# Ornithine transcarbamylase (LOC100775828) in Glycine max [K7KHU1]

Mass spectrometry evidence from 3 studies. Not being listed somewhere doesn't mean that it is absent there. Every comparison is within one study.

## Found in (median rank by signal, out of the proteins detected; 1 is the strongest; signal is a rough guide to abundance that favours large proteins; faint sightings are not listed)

- seed  rank 400 of 3500 (1 study)
- root  rank 1100 of 5500 (1 study)
- leaf  rank 2000 of 7200 (1 study)